**GF14D (14-3-3-like protein D), Glycine max**

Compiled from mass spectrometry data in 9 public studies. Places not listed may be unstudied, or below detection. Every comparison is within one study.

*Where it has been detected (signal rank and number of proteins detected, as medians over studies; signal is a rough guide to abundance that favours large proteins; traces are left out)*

• root | #300 of 5500 (1 study)
• alternative protein food | #300 of 4300 (1 study)
• leaf | #440 of 1900 (3 studies, 380 to 600)
• miso (microbial community with Glycine max) | #450 of 1200 (1 study)
• tofu | #640 of 1300 (1 study)
• leaf (Glycine max with Tetranychus urticae) | #580 of 840 (1 study)
• seed | #1900 of 3500 (1 study)

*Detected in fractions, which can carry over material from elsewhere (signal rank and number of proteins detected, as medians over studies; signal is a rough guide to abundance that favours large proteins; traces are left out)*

• root nodule, mitochondria | #480 of 2600 (1 study)